# Sus scrofa CPB2, Carboxypeptidase B2

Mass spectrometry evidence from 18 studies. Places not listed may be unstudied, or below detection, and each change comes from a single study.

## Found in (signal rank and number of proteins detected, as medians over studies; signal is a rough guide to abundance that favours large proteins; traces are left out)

• blood plasma  no. 64 of 1000 (1 study)
• blood serum  no. 99 of 320 (1 study)
• cerebrospinal fluid  no. 170 of 740 (1 study)
• small intestine submucosa  no. 360 of 1300 (1 study)
• pituitary gland  no. 1100 of 6400 (1 study)
• right atrium  no. 1200 of 5200 (1 study)
• left atrium  no. 1400 of 5200 (1 study)
• left ventricle  no. 1700 of 5000 (1 study)
• fermented sausage (Sus scrofa with Lactococcus lactis)  no. 1000 of 1900 (1 study)
• right ventricle  no. 1800 of 5000 (1 study)
• lung  no. 1800 of 4600 (1 study)
• lung  no. 2100 of 6100 (1 study)
• artery  no. 1300 of 2100 (1 study)
• lung upper lobe  no. 1600 of 2900 (1 study)
• liver  no. 2300 of 5600 (1 study)
• cecum  no. 1900 of 3500 (1 study)
• lung lower lobe  no. 1900 of 3200 (1 study)
• pancreas  no. 3000 of 6500 (2 studies, 2500 to 3600)
• longissimus dorsi muscle  no. 3400 of 5100 (1 study)

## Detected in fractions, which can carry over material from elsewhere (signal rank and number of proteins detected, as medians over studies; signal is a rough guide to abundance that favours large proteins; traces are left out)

• blood plasma, depleted of abundant proteins  no. 95 of 1100 (1 study)
• blood serum, depleted of abundant proteins  no. 93 of 390 (1 study)